Title: Pleurotus ostreatus PLEOSDRAFT_1061348 (ADH_N domain-containing protein)

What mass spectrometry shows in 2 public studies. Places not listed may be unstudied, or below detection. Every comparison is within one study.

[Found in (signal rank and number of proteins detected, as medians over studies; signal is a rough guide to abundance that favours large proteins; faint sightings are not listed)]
- cultured cells | no. 2400 of 3900 (1 study)

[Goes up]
- Pleurotus ostreatus mycelium grown in submerged culture | xylose only vs glucose only as carbon source | 2.7-fold (n=2)
- Pleurotus ostreatus mycelium grown in submerged culture | 30% glucose/70% xylose vs glucose only as carbon source | 1.8-fold (n=2)